Sus scrofa HNMT, Histamine N-methyltransferase

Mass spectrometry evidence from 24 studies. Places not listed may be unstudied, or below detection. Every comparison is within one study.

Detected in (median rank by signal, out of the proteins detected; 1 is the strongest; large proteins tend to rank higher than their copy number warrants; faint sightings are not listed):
• lung; #690 of 2800 (2 studies, 480 to 900)
• heart; #710 of 2400 (1 study)
• peripheral blood mononuclear cells; #850 of 2800 (1 study)
• lung; #1300 of 6100 (1 study)
• stomach pylorus; #920 of 3000 (1 study)
• jejunum; #1000 of 3500 (1 study)
• airway leukocytes; #920 of 2400 (1 study)
• duodenum; #1100 of 3500 (1 study)
• distal colon; #1100 of 3200 (1 study)
• right atrium; #1500 of 5200 (1 study)
• kidney; #1200 of 3300 (1 study)
• heart left ventricle; #1300 of 3500 (1 study)
• pancreatic ductal organoids; #2000 of 8300 (1 study)
• ileum; #1300 of 3300 (1 study)
• longissimus dorsi muscle; #1600 of 5100 (1 study)
• left atrium; #1700 of 5200 (1 study)
• lung lower lobe; #1400 of 3200 (1 study)
• proximal colon; #1700 of 3500 (1 study)
• lung upper lobe; #1500 of 2900 (1 study)
• right ventricle; #2000 of 5000 (1 study)
• fermented sausage (Sus scrofa with Lactococcus lactis); #1300 of 1900 (1 study)
• left ventricle; #2100 of 5000 (1 study)
• artery; #1500 of 2100 (1 study)
• pituitary gland; #2600 of 6400 (1 study)
• endometrium; #2400 of 5100 (1 study)
• skeletal muscle; #2000 of 3000 (1 study)
• caudate nucleus; #2600 of 5100 (1 study)
• cecum; #2200 of 3500 (1 study)
• liver; #2800 of 5600 (1 study)
• cerebral cortex; #2700 of 4600 (1 study)
• pancreas; #3400 of 6500 (2 studies, 2600 to 4100)

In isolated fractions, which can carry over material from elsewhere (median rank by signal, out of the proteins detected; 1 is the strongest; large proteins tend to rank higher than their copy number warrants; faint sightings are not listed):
• kidney, cytosol; #470 of 1600 (1 study)

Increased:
• Duchenne muscular dystrophy model (DMD exon 52 deletion) vs wild type, in skeletal muscle (tibialis cranialis) of 3.5-month-old pigs: 4.1-fold (n=3)

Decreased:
• 240 days vs 60 days of age, in backfat of Ningxiang barrow pigs: 1.5-fold (n=3)
• 360 days vs 60 days of age, in backfat of Ningxiang barrow pigs: 1.5-fold (n=3)